**LXN, Latexin in Homo sapiens (entries 1 to 265 of 531)**

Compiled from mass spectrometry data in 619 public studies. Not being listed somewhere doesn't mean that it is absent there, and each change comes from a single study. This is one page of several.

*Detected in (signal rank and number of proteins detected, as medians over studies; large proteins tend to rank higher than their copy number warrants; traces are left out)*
  cholangiocytes [#250 of 7500 (1 study)]
  hematopoietic stem cells [#190 of 3500 (1 study)]
  temporal artery [#320 of 4200 (1 study)]
  blood [#260 of 2200 (2 studies, 150 to 360)]
  cytotrophoblast progenitor cells [#300 of 2900 (1 study)]
  blood outgrowth endothelial cells [#520 of 8300 (1 study)]
  PANC-1 and stellate cell co-culture [#280 of 2200 (1 study)]
  lung endothelial cells [#540 of 8500 (1 study)]
  reticulocytes [#210 of 1200 (1 study)]
  adipose tissue mast cells [#340 of 3000 (1 study)]
  skin mast cells [#350 of 2900 (1 study)]
  cardiac endothelial cells [#620 of 8400 (1 study)]
  tear fluid [#330 of 2400 (7 studies, 160 to 450)]
  liver endothelial cells [#660 of 8400 (1 study)]
  red blood cells [#160 of 480 (8 studies, middle half 110 to 200)]
  brain endothelial cells [#660 of 8500 (1 study)]
  kidney endothelial cells [#670 of 8500 (1 study)]
  HCC1937 cells [#470 of 4100 (1 study)]
  NCI-H2030 cells [#570 of 5600 (2 studies, 440 to 690)]
  prostate cancer organoids [#650 of 7100 (1 study)]
  Panc-1 cells [#600 of 5600 (8 studies, middle half 270 to 830)]
  tear fluid and conjunctival cells [#270 of 1100 (1 study)]
  NCI-H292 cells [#380 of 2000 (1 study)]
  skeletal muscle myotubes [#510 of 3600 (1 study)]
  endothelial colony forming cells [#790 of 8300 (1 study)]
  sweat [#270 of 920 (2 studies, 260 to 280)]
  osteoblasts [#850 of 7100 (1 study)]
  pancreatic tumor [#730 of 5100 (4 studies, 410 to 1100)]
  articular chondrocytes [#930 of 7200 (1 study)]
  dental pulp [#320 of 870 (1 study)]
  feces [#270 of 610 (1 study)]
  MCF-7 cells [#730 of 4200 (34 studies, middle half 480 to 1200)]
  surgical drain fluid [#480 of 1700 (1 study)]
  MCF10A cells [#1000 of 7200 (5 studies, 220 to 4800)]
  pancreatic tumor stroma [#530 of 1900 (1 study)]
  mature scar [#460 of 1400 (1 study)]
  abdominal aorta [#300 of 600 (1 study)]
  aortic endothelial cells [#970 of 6100 (2 studies, 700 to 1200)]
  melanoma tumor [#660 of 2700 (1 study)]
  HUVEC [#1000 of 6500 (5 studies, 240 to 2500)]
  small airway [#660 of 2600 (1 study)]
  umbilical vein endothelial cells [#970 of 5600 (4 studies, 740 to 1200)]
  ocular surface [#530 of 1600 (1 study)]
  aortic valve [#840 of 3800 (1 study)]
  intervertebral disc [#520 of 1400 (1 study)]
  liver metastasis [#1200 of 7000 (1 study)]
  drain fluid [#540 of 1500 (1 study)]
  bronchoalveolar lavage fluid [#600 of 1800 (5 studies, 250 to 820)]
  hTERT RPE-1 cells [#1200 of 7100 (3 studies, 470 to 4500)]
  vertebra [#1100 of 5700 (1 study)]
  vertebral bone marrow [#390 of 760 (1 study)]
  seminal vesicle [#610 of 1800 (1 study)]
  occipital artery [#950 of 4200 (1 study)]
  pancreatic stroma [#660 of 2000 (1 study)]
  RPE1 cells [#910 of 3800 (4 studies, 670 to 1200)]
  mural thrombus [#640 of 1700 (1 study)]
  ileum [#920 of 3500 (1 study)]
  fibroblastic foci [#690 of 2000 (2 studies, 520 to 870)]
  prostate tumor orthograft (Homo sapiens with Mus musculus) [#860 of 3100 (1 study)]
  bile [#700 of 2000 (2 studies, 370 to 1000)]
  honeycomb cyst airway [#950 of 3500 (1 study)]
  urinary bladder [#1100 of 4600 (1 study)]
  MNT-1 cells [#1200 of 5800 (2 studies, 840 to 1600)]
  bone marrow reticulocytes [#690 of 1700 (1 study)]
  coronary artery endothelial cells [#1100 of 4800 (2 studies, 610 to 1700)]
  placenta [#840 of 2500 (1 study)]
  PC-3 cells [#1400 of 6600 (6 studies, 400 to 2300)]
  pancreas [#1200 of 5400 (4 studies, 190 to 2900)]
  visceral adipose tissue [#670 of 1600 (1 study)]
  thrombus [#710 of 1800 (2 studies, 440 to 990)]
  intervertebral disc (Homo sapiens with Mycobacterium tuberculosis) [#640 of 1400 (1 study)]
  trophectoderm stem cells [#940 of 3000 (1 study)]
  infected red blood cells (Plasmodium falciparum with Homo sapiens) [#760 of 1900 (1 study)]
  HMEC-1 cells [#1000 of 3300 (1 study)]
  air-liquid interface bronchial epithelial cultures (Homo sapiens with Rhinovirus C) [#770 of 1900 (1 study)]
  SK-MEL-28 cells [#1500 of 7000 (2 studies, 1300 to 1700)]
  pericytes [#1500 of 6500 (1 study)]
  stratum corneum [#1100 of 3500 (1 study)]
  IMR-90 cells [#1600 of 7500 (1 study)]
  gingival crevicular fluid (Homo sapiens with microbial community) [#910 of 2500 (1 study)]
  rectal cancer [#1200 of 4000 (1 study)]
  hTERT-BJ-5ta fibroblasts [#890 of 2300 (1 study)]
  nasal epithelium ALI culture (Homo sapiens with Severe acute respiratory syndrome coronavirus 2) [#1200 of 4300 (1 study)]
  jejunal enterocytes [#1500 of 6200 (1 study)]
  lung tumor [#1300 of 4700 (5 studies, 1100 to 2500)]
  wound fluid [#520 of 750 (1 study)]
  nasal secretions [#710 of 1400 (1 study)]
  colon goblet cells [#1600 of 6800 (1 study)]
  synovial membrane [#1600 of 7000 (1 study)]
  A549 cells (Homo sapiens with Influenza A virus) [#1400 of 5600 (3 studies, 980 to 2300)]
  SET-2 cells [#1500 of 5900 (1 study)]
  testicular peritubular cells [#980 of 2600 (2 studies, 670 to 1300)]
  choroid plexus organoids [#1500 of 6300 (1 study)]
  MDA-MB-415 cells [#1200 of 4000 (1 study)]
  nasal epithelium ALI culture [#1300 of 4300 (1 study)]
  colorectal adenoma [#1400 of 5200 (2 studies)]
  upper respiratory tract swabs (Homo sapiens with Severe acute respiratory syndrome coronavirus 2) [#700 of 1200 (1 study)]
  ovarian tumor [#1700 of 7300 (3 studies, 1300 to 2000)]
  skull [#1300 of 4200 (2 studies, 780 to 1900)]
  BJ-5ta cells [#1700 of 6400 (1 study)]
  ovary [#1300 of 3600 (2 studies, 970 to 1500)]
  pancreatic duct-like organoids [#1300 of 3900 (1 study)]
  pancreatic tumor epithelium [#1200 of 3200 (1 study)]
  lymph node perfusate [#820 of 1500 (1 study)]
  pelvis [#1600 of 5400 (1 study)]
  HPAC cells [#1100 of 2400 (3 studies, 700 to 2600)]
  brain microvascular endothelial cells [#1500 of 4900 (5 studies, 1100 to 2300)]
  Capan-2 cells [#1500 of 4900 (1 study)]
  pericytes (Homo sapiens with Severe acute respiratory syndrome coronavirus 2) [#1800 of 6500 (1 study)]
  AsPC-1 cells [#1600 of 5300 (2 studies)]
  BT-474 cells [#1700 of 5800 (4 studies, 1500 to 1800)]
  jejunal mucosa [#1800 of 6400 (1 study)]
  iPSC-derived midbrain dopaminergic neurons [#1800 of 6800 (2 studies, 880 to 2700)]
  melanoma [#1900 of 7300 (3 studies, 780 to 2100)]
  sonicate fluid [#950 of 1900 (2 studies, 410 to 1500)]
  microglia [#1900 of 7200 (1 study)]
  mobilized peripheral blood CD34+ cells [#2000 of 8300 (1 study)]
  lung [#1300 of 3200 (10 studies, middle half 950 to 1500)]
  coronary artery smooth muscle cells [#1400 of 3600 (2 studies, 1100 to 1600)]
  skin organoid epidermis [#1900 of 7100 (1 study)]
  RERF-LC-KJ cells [#1300 of 3300 (1 study)]
  anterior lens capsule [#1700 of 5500 (1 study)]
  head and neck squamous cell carcinoma tumor [#2200 of 9200 (1 study)]
  platelets [#1400 of 3500 (4 studies, 570 to 2200)]
  HPAF-II cells [#1000 of 1900 (1 study)]
  PC-3 and PC-3M cells [#1200 of 2600 (1 study)]
  transplanted colon organoids [#1700 of 4700 (1 study)]
  granulosa cells [#1500 of 4000 (4 studies, 990 to 2000)]
  blood neutrophils [#1500 of 4000 (7 studies, 1100 to 2400)]
  UPMM3 cells [#1400 of 3200 (1 study)]
  exocrine pancreas [#1900 of 5800 (2 studies, 1200 to 2500)]
  MKN cells [#1200 of 2200 (1 study)]
  pericytes (Homo sapiens with Human immunodeficiency virus 1 with Severe acute respiratory syndrome coronavirus 2) [#2000 of 6500 (1 study)]
  semen [#1000 of 1800 (1 study)]
  mature monocyte-derived dendritic cells (Homo sapiens with human herpesvirus 1) [#1500 of 3800 (1 study)]
  liver sinusoidal endothelial cells [#2100 of 6800 (1 study)]
  leukemic stem/progenitor cells [#2200 of 7800 (1 study)]
  olfactory mucosa [#1500 of 3300 (1 study)]
  meninges [#1300 of 2400 (1 study)]
  lung alveoli [#1000 of 1700 (1 study)]
  MDA-MB-468 cells [#1900 of 5600 (5 studies, 620 to 3600)]
  neutrophils [#1500 of 3200 (3 studies, 720 to 1600)]
  gastric tumor stroma [#1000 of 1500 (1 study)]
  mammary epithelial and breast cancer cell lines [#1700 of 4300 (1 study)]
  A549 cells [#2100 of 6400 (20 studies, middle half 1600 to 2600)]
  bone marrow mesenchymal progenitor cells [#1500 of 3500 (1 study)]
  cancer-associated fibroblasts [#2100 of 6700 (2 studies, 200 to 4100)]
  carotid artery [#1200 of 2200 (1 study)]
  A549 cells (Homo sapiens with Influenza B virus) [#1900 of 5300 (1 study)]
  colon mucosa [#1700 of 4200 (3 studies, 1400 to 2200)]
  Calu-3 cells (Homo sapiens with Severe acute respiratory syndrome coronavirus 2) [#2300 of 7400 (4 studies, 430 to 4000)]
  exocrine pancreas parenchyma [#1300 of 2500 (1 study)]
  lentoid bodies [#2500 of 8700 (1 study)]
  subcutaneous adipose tissue [#1300 of 2200 (3 studies, 1100 to 1400)]
  iris [#1400 of 2800 (1 study)]
  peripheral blood leukocytes [#1700 of 4100 (1 study)]
  LS180 cells [#2800 of 11000 (1 study)]
  imBMEP-A cells [#1600 of 3500 (1 study)]
  adrenal medulla [#1300 of 2400 (1 study)]
  myocardium [#2100 of 6000 (1 study)]
  monocyte-derived macrophages [#2100 of 5700 (4 studies, 1300 to 3500)]
  pancreatic ductal adenocarcinoma xenograft (Homo sapiens with Mus musculus) [#1500 of 2800 (1 study)]
  bone marrow mesenchymal stem cells [#1700 of 4000 (3 studies, 590 to 2900)]
  hippocampal graft (Homo sapiens with Mus musculus) [#2400 of 7600 (1 study)]
  Kasumi-1 cells [#1800 of 4500 (3 studies, 1500 to 4100)]
  HT-29 cells [#2600 of 9100 (3 studies, 2200 to 4600)]
  renal proximal tubular epithelial cells [#2200 of 6400 (1 study)]
  kidney [#1500 of 3100 (4 studies, 1400 to 2100)]
  A549 cells (Homo sapiens with Severe acute respiratory syndrome coronavirus 2) [#1900 of 4500 (3 studies, 1700 to 2700)]
  SW1463 cells [#2600 of 8600 (1 study)]
  colon [#1900 of 4400 (7 studies, 1100 to 3100)]
  breast [#1800 of 4200 (4 studies, 1100 to 2800)]
  intestine [#1400 of 2600 (1 study)]
  LX-2 cells [#2400 of 7300 (2 studies, 1900 to 3000)]
  ovarian carcinoma [#1900 of 4400 (1 study)]
  endometrium [#1800 of 4000 (1 study)]
  Caki-2 cells [#1600 of 3300 (1 study)]
  colorectal tumor [#1700 of 3600 (4 studies, 1200 to 2200)]
  skull bone marrow [#1900 of 4300 (1 study)]
  stem cell-derived cardiomyocyte aggregates [#1800 of 4000 (1 study)]
  NCI-H1975 cells [#2600 of 7900 (1 study)]
  renal proximal tubular epithelial cells (Homo sapiens with BK polyomavirus) [#2300 of 6400 (1 study)]
  myotubes [#1800 of 3700 (2 studies, 1600 to 1900)]
  foreskin fibroblasts [#1600 of 3000 (3 studies, 1400 to 5100)]
  bone marrow leukemic blasts [#1400 of 2200 (1 study)]
  medulloblastoma tumor [#2700 of 8300 (1 study)]
  thyroid [#1400 of 2200 (1 study)]
  mitral valve [#1600 of 3000 (1 study)]
  skin [#2000 of 4700 (5 studies, 480 to 2100)]
  cardiac fibroblasts [#1900 of 3900 (1 study)]
  KM12C cells [#2500 of 6800 (1 study)]
  HFF-1 cells [#2100 of 4700 (4 studies, 900 to 2100)]
  blood platelets [#1700 of 3000 (2 studies, 1200 to 2200)]
  synovial fibroblasts [#2400 of 6000 (1 study)]
  femoral artery [#1900 of 3600 (1 study)]
  HFFF-TERT fibroblasts [#2600 of 6900 (2 studies, 1500 to 3700)]
  spleen [#1800 of 3200 (1 study)]
  sperm [#2200 of 5000 (5 studies, 1200 to 3300)]
  bone marrow [#1900 of 3800 (2 studies, 890 to 3000)]
  22Rv1 cells [#2600 of 6700 (3 studies, 150 to 3300)]
  VCaP cells [#2500 of 6300 (2 studies, 1900 to 3000)]
  HFFF-TERT fibroblasts (Homo sapiens with Vaccinia virus) [#2600 of 6900 (2 studies, 1700 to 3500)]
  sputum [#1600 of 2600 (1 study)]
  MEG-01 cells [#2700 of 7300 (2 studies)]
  oral squamous cell carcinoma [#2100 of 4600 (1 study)]
  mesangial cells [#2600 of 6800 (1 study)]
  HFFF2 cells [#2600 of 6700 (1 study)]
  WPMY-1 cells [#1800 of 3100 (1 study)]
  MCF7 and T47D cells [#2700 of 7400 (1 study)]
  prostate [#1600 of 2500 (3 studies, 630 to 2700)]
  circulating osteoprogenitor cells [#1700 of 2900 (1 study)]
  right atrial appendage [#2000 of 3900 (1 study)]
  skin-derived mast cells [#2100 of 4100 (1 study)]
  mature monocyte-derived dendritic cells (Homo sapiens with human herpesvirus 2) [#2000 of 3800 (1 study)]
  uterine fluid [#1600 of 2400 (1 study)]
  A549-ACE2 cells (Homo sapiens with Severe acute respiratory syndrome coronavirus 2) [#2500 of 5700 (1 study)]
  hepatic stellate cells [#2600 of 6400 (1 study)]
  mature monocyte-derived dendritic cells [#2000 of 3800 (1 study)]
  CD34+ hematopoietic stem/progenitor cells [#2700 of 7000 (1 study)]
  HaCaT cells [#3000 of 8400 (3 studies, 2200 to 3700)]
  kidney cortex [#2000 of 3600 (2 studies, 490 to 3500)]
  MM.1S cells [#2600 of 6100 (6 studies, 1900 to 5400)]
  brown adipocytes [#1800 of 3100 (1 study)]
  KGN cells [#2200 of 4600 (2 studies)]
  epithelium overlying fibroblastic foci [#1700 of 2500 (1 study)]
  MFM223 and MDA-MB-231 cells [#2800 of 6900 (1 study)]
  bronchial epithelial cells [#2000 of 3700 (1 study)]
  A549-ACE2 cells [#2500 of 5700 (1 study)]
  dermal lymphatic endothelial cells [#2300 of 4600 (1 study)]
  monocyte-derived mature dendritic cells (Homo sapiens with Human alphaherpesvirus 1) [#2100 of 3900 (1 study)]
  pelvis bone marrow [#2500 of 5500 (1 study)]
  nasal mucosa [#2200 of 4000 (1 study)]
  NIH:OVCAR-3 cells [#2400 of 4900 (1 study)]
  UPMM2 cells [#1900 of 3000 (1 study)]
  T47D cells [#2200 of 4300 (2 studies, 1900 to 2600)]
  low-density neutrophils [#1900 of 3100 (1 study)]
  KM12SM cells [#2800 of 6700 (1 study)]
  ES-2 cells [#2400 of 4800 (1 study)]
  breast tumor [#2000 of 3200 (5 studies, 1600 to 3600)]
  intestinal organoid monolayers (Homo sapiens with microbial community) [#2800 of 6300 (1 study)]
  dental pulp stem cells [#2300 of 4400 (1 study)]
  colon organoids [#2600 of 5400 (2 studies, 1600 to 3600)]
  fibroblasts (Homo sapiens with Murine respirovirus) [#3000 of 7300 (1 study)]
  LS174T cells [#2700 of 6000 (1 study)]
  hippocampus [#2400 of 4800 (1 study)]
  medulloblastoma [#3100 of 7700 (2 studies, 2600 to 3600)]
  HEK293 cells [#3000 of 7100 (19 studies, middle half 2700 to 3800)]
  adrenal gland [#2800 of 6300 (3 studies, 1500 to 2900)]
  cerebellum [#2200 of 3800 (1 study)]
  mesenchymal stem cells [#2700 of 5400 (2 studies, 1300 to 4000)]
  patient-derived tumoroids [#3000 of 6600 (1 study)]
  pancreatic islets [#2500 of 4700 (3 studies, 1200 to 3100)]
  MRC-5 cells (Homo sapiens with Simian adenovirus Y25 with Severe acute respiratory syndrome coronavirus 2) [#2800 of 5900 (1 study)]
  A549-ACE2 cells (Homo sapiens with Severe acute respiratory syndrome-related coronavirus) [#2800 of 5700 (1 study)]
  QBI-293 cells [#3100 of 7000 (1 study)]
  keratinocytes [#2300 of 4000 (1 study)]
  MRC-5 cells [#2800 of 5900 (1 study)]
  EA.hy926 cells [#3300 of 7900 (2 studies, 2700 to 3800)]
  gingival fibroblasts (Homo sapiens with Human alphaherpesvirus 1) [#2700 of 5200 (1 study)]
  MV4-11 cells [#3200 of 7400 (3 studies, 2600 to 4000)]
  HFF-1 cells (Homo sapiens with Monkeypox virus) [#2100 of 3000 (1 study)]
  HEK293 Flp-In cells [#3500 of 8400 (1 study)]
  MDA-MB-231 cells [#3000 of 6400 (10 studies, middle half 2400 to 3600)]
  skin fibroblasts [#2600 of 4900 (4 studies, 1200 to 3900)]
  luminal progenitor cells [#2900 of 5800 (1 study)]